**Equus caballus DDI2 DNA-damage inducible 1 homolog 2 (S. cerevisiae)**

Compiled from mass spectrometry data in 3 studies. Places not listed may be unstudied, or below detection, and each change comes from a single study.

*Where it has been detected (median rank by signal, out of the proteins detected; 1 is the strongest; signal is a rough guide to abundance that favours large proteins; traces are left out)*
• right atrium — no. 1600 of 4800 (1 study)
• right ventricle — no. 1600 of 4600 (1 study)
• left atrium — no. 1700 of 4500 (1 study)
• left ventricle — no. 1700 of 4500 (1 study)
• endometrium — no. 1300 of 2000 (1 study)
• superficial digital flexor tendon — no. 2200 of 4600 (1 study)
• deep digital flexor tendon — no. 2200 of 3900 (1 study)
• common digital extensor tendon — no. 2400 of 3800 (1 study)